PPARD (Peroxisome proliferator-activated receptor delta), Homo sapiens [Q03181]

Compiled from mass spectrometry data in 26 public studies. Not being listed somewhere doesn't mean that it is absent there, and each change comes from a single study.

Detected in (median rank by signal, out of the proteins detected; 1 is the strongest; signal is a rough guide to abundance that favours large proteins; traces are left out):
* blastocyst [rank 290 of 5800 (1 study)]
* germinal vesicle oocytes [rank 520 of 6000 (1 study)]
* 2-cell embryo [rank 720 of 6100 (1 study)]
* iPSC-derived neural stem cells (Homo sapiens with Zika virus) [rank 1000 of 1500 (1 study)]
* iPSC-derived microglia [rank 2000 of 4800 (2 studies, 52 to 3900)]
* iPSC-derived retinal pigment epithelium [rank 4100 of 7600 (1 study)]
* D283 Med cells [rank 5000 of 9600 (1 study)]
* SW620 cells [rank 4400 of 7200 (1 study)]
* PANC-1 cells [rank 5100 of 8600 (1 study)]
* lentoid bodies [rank 5700 of 8700 (1 study)]

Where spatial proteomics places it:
* nucleus [NCI-H1975 cells, NCI-H2009 cells]

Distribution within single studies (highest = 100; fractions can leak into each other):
* Kasumi-10 cells 100, TALL-104 cells 61, RPMI-8402 cells 61, REH cells 51, down to P30-OHKUBO cells 20
* adipocytes 100, white adipose tissue 51, stromal vascular fraction 30

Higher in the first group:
* LPS (24 h) vs untreated — differentiated polarized monolayers of human ARPE-19 cells — 1.3-fold (n=3)
* MG132 (from 2 h after infection) vs no MG132, in vaccinia virus infection at 12 h — human HFFF-TERT fibroblasts — 1.6-fold (n=3)
* hydrogen peroxide (2 h, lysed 24 h later) vs untreated — proliferative early-passage human IMR90 lung fibroblasts — 1.8-fold (n=3)
* 8 uM Bortezomib (4 h) vs untreated, senescent cells — human IMR90 lung fibroblasts — 1.6-fold (n=4)
* Ngn2-induced neurons (18 days) vs hiPSCs — human hiPSC-derived Ngn2-induced neurons vs human hiPSCs — 9.9-fold (n=2)
* day 2 vs day 0 of neuronal differentiation — H9 human embryonic stem cells differentiating into induced neurons by NGN2 induction — 1.6-fold (n=2)
* day 6 vs day 0 of neuronal differentiation — H9 human embryonic stem cells differentiating into induced neurons by NGN2 induction — 1.3-fold (n=2)
* day 8 vs day 0 of neuronal differentiation — H9 human embryonic stem cells differentiating into induced neurons by NGN2 induction — 1.7-fold (n=2)
* day 10 vs day 0 of neuronal differentiation — H9 human embryonic stem cells differentiating into induced neurons by NGN2 induction — 1.8-fold (n=2)
* day 12 vs day 0 of neuronal differentiation — H9 human embryonic stem cells differentiating into induced neurons by NGN2 induction — 2.1-fold (n=2)
* differentiation time point 10 vs time point 1 — human iPSC-derived patterned motor neurons — 23-fold (n=2)
* BCL2 inhibitor (72 h) vs DMSO — human high-grade serous ovarian cancer cells — 3.8-fold (n=3)
* day 3 vs day 0 of neuronal induction, 3D culture — human ReNcell neural stem cells differentiated into neurons — 1.5-fold (n=2)
* day 8 vs day 0 of neuronal induction, 3D culture — human ReNcell neural stem cells differentiated into neurons — 4.1-fold (n=2)
* day 18 vs day 0 of neuronal induction, 3D culture — human ReNcell neural stem cells differentiated into neurons — 2.6-fold (n=2)
* MVA infection (12 h) vs mock-infected (12 h) — PMA-differentiated human THP-1 macrophages — 1.7-fold (n=2)
* prostratin vs untreated — human U1 promonocytic cells latently infected with HIV-1 — 1.6-fold (n=3)
* DON plus prostratin vs untreated — human U1 promonocytic cells latently infected with HIV-1 — 1.6-fold (n=3)

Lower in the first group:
* NUP58 hypomorphic mutant clones vs empty vector control, both early passage — human HAP1 cells — 1.4-fold (n=3)
* narciclasine (24 h) vs DMSO — human HMC3 microglial cells — 3-fold (n=3)
* Torin2 (24 h) vs DMSO — human HMC3 microglial cells — 3.4-fold (n=3)
* 1 mM FAC with copper vs untreated — human Huh7 hepatoma cells — 1.8-fold (n=4)
* Inflachromene (5 days) vs untreated — proliferative early-passage human IMR90 lung fibroblasts — 5.6-fold (n=3)
* serum starvation (0.01% FBS, 1 day) vs complete medium — proliferative early-passage human IMR90 lung fibroblasts — 1.5-fold (n=3)
* differentiation time point 10 vs time point 1 — human iPSC-derived NGN2-induced glutamatergic neurons — 6-fold (n=2)
* IFN-γ (24 h) vs no IFN-γ, both with PTP4A1 siRNA — human NCI-H1944 lung adenocarcinoma cells — 1.3-fold (n=3)
* day 3 vs day 0 of neuronal induction, 2D culture — human ReNcell neural stem cells differentiated into neurons — 4.8-fold (n=2)
* day 18 vs day 0 of neuronal induction, 2D culture — human ReNcell neural stem cells differentiated into neurons — 3.6-fold (n=2)

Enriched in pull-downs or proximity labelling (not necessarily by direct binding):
* 3D spheres enriched for cancer stem cells vs adherent 2D culture — primary high-grade serous ovarian cancer cells derived from patient ascites and cultured ex vivo — quantified only in stem-enriched spheres (n=10)

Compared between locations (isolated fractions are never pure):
* primary adipocytes vs stromal vascular fraction — Homo sapiens — 2.5-fold higher (n=7)
* whole adipose tissue vs stromal vascular fraction — Homo sapiens — 1.8-fold higher (n=7)